Kinesin-like protein KIFC3 (KIFC3), Homo sapiens

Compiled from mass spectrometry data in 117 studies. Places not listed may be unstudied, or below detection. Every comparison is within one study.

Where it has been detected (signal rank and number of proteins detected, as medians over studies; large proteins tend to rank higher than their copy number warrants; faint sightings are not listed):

- A549 cells (Homo sapiens with Simian adenovirus Y25 with Severe acute respiratory syndrome coronavirus 2)	rank 1100 of 6400 (1 study)
- A-498 cells	rank 1600 of 7400 (1 study)
- A549-hACE2 cells (Homo sapiens with Severe acute respiratory syndrome coronavirus 2)	rank 1900 of 6700 (1 study)
- A549-hACE2 cells	rank 2000 of 6700 (1 study)
- NCI-H1568 cells	rank 2100 of 7200 (1 study)
- A549 cells (Homo sapiens with Severe acute respiratory syndrome coronavirus 2)	rank 1900 of 4500 (3 studies, 1800 to 1900)
- blood platelets	rank 1900 of 4100 (1 study)
- skin organoid epidermis	rank 2700 of 7100 (1 study)
- A549 cells	rank 2600 of 6500 (24 studies, middle half 1900 to 3100)
- A549 cells (Homo sapiens with Influenza A virus)	rank 2800 of 7100 (4 studies, 2300 to 3700)
- skin	rank 2000 of 3400 (1 study)
- LM2 cells	rank 3000 of 7400 (1 study)
- HK-2 cells (Homo sapiens with Severe acute respiratory syndrome coronavirus 2)	rank 2300 of 4300 (1 study)
- A549 cells (Homo sapiens with Human adenovirus C serotype 5)	rank 2800 of 5600 (1 study)
- organotypic epidermis	rank 3000 of 6700 (1 study)
- bronchial epithelial cells (Homo sapiens with Severe acute respiratory syndrome coronavirus 2)	rank 2800 of 5400 (1 study)
- A549-ACE2 cells (Homo sapiens with Severe acute respiratory syndrome coronavirus 2)	rank 3000 of 6000 (2 studies, 2200 to 3800)
- A549-ACE2 cells	rank 3000 of 6000 (2 studies, 2300 to 3700)
- NCI-H2030 cells	rank 3200 of 6500 (2 studies, 2800 to 3600)
- NCI-H660 cells	rank 3900 of 9500 (1 study)
- cultured cancer cells	rank 3700 of 8300 (1 study)
- sperm	rank 2900 of 5000 (4 studies, 2300 to 3500)
- bronchial epithelial cells (Homo sapiens with Severe acute respiratory syndrome-related coronavirus)	rank 3000 of 5400 (1 study)
- kidney tubular epithelial cells	rank 4000 of 9200 (1 study)
- A549 cells (Homo sapiens with Influenza B virus)	rank 3100 of 5300 (1 study)
- MDA-MB-468 cells	rank 4400 of 11000 (1 study)
- VL-17A cells	rank 3500 of 6100 (1 study)
- renal proximal tubular epithelial cells	rank 3900 of 7500 (1 study)
- SNU-423 cells	rank 3600 of 6600 (1 study)
- renal proximal tubular epithelial cells (Homo sapiens with BK polyomavirus)	rank 4000 of 7500 (1 study)
- Huh7 cells	rank 4100 of 8200 (5 studies, 3200 to 4800)
- Hep3B2.1-7 cells	rank 3700 of 6600 (1 study)
- HMC3 cells	rank 4200 of 8200 (1 study)
- Ewing sarcoma cells	rank 4000 of 7300 (1 study)
- BT-20 cells	rank 4200 of 8100 (1 study)
- PSN1 cells	rank 4400 of 8900 (1 study)
- OVCAR-8 cells	rank 3900 of 6600 (1 study)
- EGI-1 cells	rank 3600 of 5800 (1 study)
- K562 cells	rank 4400 of 8200 (3 studies, 4200 to 5100)
- MDA-MB-231 cells	rank 3900 of 6400 (3 studies, 2400 to 6200)
- A549-ACE2 cells (Homo sapiens with Severe acute respiratory syndrome-related coronavirus)	rank 3700 of 5700 (1 study)
- kidney	rank 4000 of 6400 (1 study)
- NCI-H292 cells	rank 3800 of 6000 (1 study)
- bronchial epithelial cells	rank 3700 of 5500 (1 study)
- liver spheroids	rank 3900 of 5900 (1 study)
- urothelial cells (Homo sapiens with BK polyomavirus)	rank 4400 of 7500 (1 study)
- HaCaT cells	rank 4500 of 7500 (2 studies, 3900 to 5100)
- urothelial cells	rank 4500 of 7500 (1 study)
- 22Rv1 cells	rank 4600 of 7300 (1 study)
- MD55A3 cells	rank 4700 of 7700 (1 study)
- SK-MEL-28 cells	rank 5700 of 11000 (1 study)
- cervical squamous cell carcinoma cells	rank 4400 of 6300 (1 study)
- A375 cells	rank 5200 of 9000 (1 study)
- HaCaT cells (Homo sapiens with Human alphaherpesvirus 1)	rank 4500 of 6600 (1 study)
- SW480 cells	rank 5200 of 8500 (1 study)
- HepG2 cells	rank 5200 of 8200 (3 studies, 3500 to 5800)
- T24 cells	rank 5200 of 7700 (2 studies, 3900 to 6500)
- glioblastoma cells	rank 5500 of 8700 (2 studies, 4000 to 7000)
- BLM cells	rank 5400 of 7700 (1 study)
- HCT116 cells	rank 6100 of 9900 (2 studies, 5500 to 6700)
- HT-1080 cells	rank 6000 of 8900 (1 study)
- 1321N1 cells	rank 6700 of 11000 (1 study)

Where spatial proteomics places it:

- nucleus	CFBE41o- cells
- nucleus (UniProt gives cell junction and adherens junction)	U2OS cells

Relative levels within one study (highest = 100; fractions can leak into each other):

- kidney cancer cell lines 100, pleura cancer cell lines 88, biliary tract cancer cell lines 85, liver cancer cell lines 60, down to soft tissue cancer cell lines 26
- SK-BR-3 cells 100, HCC1937 cells 53, BT-549 cells 52, HCC1954 cells 49, down to LCC2 cells 31
- BT-20 cells 100, SUM149PT cells 100, HCC38 cells 81, CAL-51 cells 81, down to HCC1419 cells 41
- MDA-MB-468 cells 100, MDA-MB-231 cells 92, HCC1937 cells 70, SUM185PE cells 66, down to MDA-MB-453 cells 32
- NCI-H2030 cells 100, BLM cells 33, SK-MEL-2 cells 24, A431 cells 22, down to LPS141 cells 16
- PH5CM-LTb1 cells 100, PH5CH-LTm cells 85, Huh7 cells 68, PH5CH cells 61, down to SNU-387 cells 15

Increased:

- SARS-CoV infection vs mock, both vehicle-treated, in primary normal human bronchial epithelial cells (NHBE) grown in culture: 1.6-fold (n=6)
- SARS-CoV-2 infection vs mock, both vehicle-treated, in primary normal human bronchial epithelial cells (NHBE) grown in culture: 1.7-fold (n=6)
- embryoid body differentiation vs undifferentiated stem cells, in embryoid bodies differentiated from human H9 embryonic stem cells vs human H9 embryonic stem cells: 1.4-fold (n=3)
- gefitinib-resistant HCC827/GR vs parental HCC827, in human HCC827 lung adenocarcinoma cells: 1.6-fold (n=3)
- auxin-induced UPF1 depletion (24 h) vs DMSO, in human HCT116 cells with auxin-inducible degron-tagged UPF1: 1.7-fold (n=4)
- PNPLA3-I148M vs wild-type PNPLA3, both treated with oleic acid for 16 h, in human Hep3B hepatoma cells with endogenous PNPLA3 (HiBiT-tagged): 2.3-fold (n=8)
- day 17 of differentiation vs day 0, in human induced pluripotent stem cells differentiated into keratinocytes in culture: quantified only in Day 17 (n=5)
- day 7 of differentiation vs day 0 iPSCs, in human Ff-I01 iPSCs differentiated into hepatocyte-like cells in 2D culture: 2-fold (n=3)
- day 9 of differentiation vs day 0 iPSCs, in human Ff-I01 iPSCs differentiated into hepatocyte-like cells in 2D culture: 2.7-fold (n=3)
- day 11 of differentiation vs day 0 iPSCs, in human Ff-I01 iPSCs differentiated into hepatocyte-like cells in 2D culture: 3.8-fold (n=3)
- day 13 of differentiation vs day 0 iPSCs, in human Ff-I01 iPSCs differentiated into hepatocyte-like cells in 2D culture: 5.9-fold (n=3); this study has 2 more such comparisons
- imatinib-resistant ImR vs parental K562, both drug-free, in human K562 chronic myeloid leukemia cells and their imatinib-resistant derivative ImR: 1.4-fold (n=4)
- TGF-β1 (10 days) vs untreated, in human MCF10A cells: 1.3-fold (n=2)
- long-term estrogen-deprived (LTED) cells in their own estrogen-free medium vs parental cells in normal medium, in human MCF7 breast cancer cells: quantified only in LTED (n=3)
- tamoxifen-resistant (TAMR) cells with 4-hydroxytamoxifen vs parental cells in normal medium, in human MCF7 breast cancer cells: quantified only in TAMR (n=3)
- PC3 prostate cancer cells vs benign RWPE-1 cells, both in MEM, in human PC3 prostate cancer cells vs human RWPE-1 benign prostate epithelial cells: 1.9-fold (n=3)
- acidic pH 6.4 vs pH 7.4, both in hypoxia, in human SW1222 colorectal cancer cells: 1.5-fold (n=3)
- SW620 vs SW480 cells, in human SW620 colorectal adenocarcinoma cells vs human SW480 colorectal adenocarcinoma cells: 1.6-fold (n=3)

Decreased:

- 22Rv1 prostate cancer cells vs benign RWPE-1 cells, both in MEM, in human 22Rv1 prostate cancer cells vs human RWPE-1 benign prostate epithelial cells: quantified only in RWPE-1 MEM (n=3)
- riboflavin-deficient vs 1 µM riboflavin medium, 144 h, in human A375 melanoma cells: 1.8-fold (n=5)
- PR8 virus with NS1 F103/M106 infection vs mock, in human A549 cells: 1.6-fold (n=6)
- dexamethasone (1 µM, 48 h) vs untreated, in human A549 lung adenocarcinoma cells: 1.7-fold (n=4)
- doxycycline-induced EWSR1-FLI1 knockdown vs untreated, in human A673 Ewing sarcoma cells with doxycycline-inducible EWSR1-FLI1 shRNA: 2-fold (n=3)
- 20 µM E2 vs untreated, in human BT474 breast cancer cells: 2-fold (n=4)
- Torin plus CK2 inhibitor vs Torin alone, in cultured human cells (FamC set): 1.5-fold (n=4)
- narciclasine (24 h) vs DMSO, in human HMC3 microglial cells: 2.9-fold (n=3)
- DMAG-17 (3 days) vs untreated, in proliferative early-passage human IMR90 lung fibroblasts: 2.1-fold (n=3)
- serum starvation (0.01% FBS, 1 day) vs complete medium, in proliferative early-passage human IMR90 lung fibroblasts: 1.9-fold (n=3)
- lesional psoriasis skin vs healthy control skin, in laser-microdissected inner epidermis (excluding stratum corneum) of human skin biopsies: 1.7-fold (n=8)
- LNCaP prostate cancer cells vs benign RWPE-1 cells, both in MEM, in human LNCaP prostate cancer cells vs human RWPE-1 benign prostate epithelial cells: 1.7-fold (n=3)
- squamous cell carcinoma vs adenocarcinoma, in early-stage non-small cell lung cancer tumours: 1.3-fold (n=32)
- palbociclib (7 days) vs DMSO, serum-free medium for the last 24 h, in human MDA-MB-231 breast cancer cells: 1.4-fold (n=3)
- E14 (1 µM, 18 h) vs DMSO, in human MM.1S multiple myeloma cells: 3-fold (n=4)
- IGF1 supplementation vs none, day 8 of differentiation, in primary human myotubes differentiated in culture from skeletal muscle myoblasts in serum-free medium: 1.7-fold (n=4)
- compound T (48 h) vs DMSO, in human NCI-H660 cells: 1.8-fold (n=3)
- palbociclib alone (enlarged) vs palbociclib plus Torin1 for 6 days, in human RPE1 cells arrested in G1 with palbociclib: 1.4-fold (n=3)
- differentiation for 10 days vs undifferentiated, wild type, in human SH-SY5Y neuroblastoma cells: 3-fold (n=3)
- MVA infection (4 h) vs mock-infected (4 h), in PMA-differentiated human THP-1 macrophages: 1.5-fold (n=2)
- MVA infection (12 h) vs mock-infected (12 h), in PMA-differentiated human THP-1 macrophages: 2-fold (n=2)
- MVA infection with cytosine arabinoside (12 h) vs mock-infected (12 h), in PMA-differentiated human THP-1 macrophages: 2-fold (n=2)
- heat-inactivated MVA (12 h) vs mock-infected (12 h), in PMA-differentiated human THP-1 macrophages: 1.4-fold (n=2)

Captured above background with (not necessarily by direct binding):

- p62 pull-down vs IgG control, untreated cells, in anti-p62 immunoprecipitates from human A549 cells vs IgG control immunoprecipitates from human A549 cells: 18-fold (n=4)
- anti-ADAR1 IP vs IgG IP, in anti-ADAR1 pull-downs from human Flp-In T-REx 293 cells vs anti-IgG pull-downs from human Flp-In T-REx 293 cells: quantified only in ADAR1 IP (n=6)

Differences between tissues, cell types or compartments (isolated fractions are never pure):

- HepG2 cells vs PH5CH hepatocytes, in Homo sapiens: 2.4-fold lower (n=3)
- HLE cells vs PH5CH hepatocytes, in Homo sapiens: 1.9-fold lower (n=3)

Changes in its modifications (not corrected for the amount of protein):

- S784 phosphorylation (Q9BVG8): 10% serum (10 min) vs untreated, in human ML-1 cells: 6.3-fold lower (n=4)
- S817 phosphorylation (Q9BVG8): 10% serum (10 min) vs untreated, in human BT-474 cells: 2.2-fold lower (n=4)
- S817 phosphorylation (Q9BVG8): 10% serum (10 min) vs untreated, in human ML-1 cells: 1.5-fold higher (n=4)
- S817 phosphorylation (Q9BVG8): DYRK1A(WT)-SFB overexpression vs parental, in human RPE-1 retinal pigment epithelial cells: 1.3-fold lower (n=4)
- S817 phosphorylation (Q9BVG8): kinase-dead DYRK1A(K188R)-SFB vs wild-type DYRK1A-SFB overexpression, in human RPE-1 retinal pigment epithelial cells: 1.3-fold higher (n=4)